Title: ptpa – Serine/threonine-protein phosphatase 2A activator, Danio rerio [A2CF49]

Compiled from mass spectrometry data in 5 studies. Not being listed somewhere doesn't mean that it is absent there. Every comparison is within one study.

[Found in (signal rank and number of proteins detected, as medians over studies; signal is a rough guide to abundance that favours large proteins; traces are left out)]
  sperm: no. 1200 of 4700 (1 study)
  PAC2 cells: no. 1800 of 6400 (1 study)
  liver: no. 2200 of 5200 (1 study)

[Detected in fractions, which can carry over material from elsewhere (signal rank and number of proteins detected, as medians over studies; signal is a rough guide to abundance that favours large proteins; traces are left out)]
  lens, cortex: no. 240 of 1600 (1 study)
  lens, nucleus: no. 360 of 1500 (1 study)

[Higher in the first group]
  bbs1 knockout vs wild type [whole eyes of adult zebrafish]: 4.9x (n=4)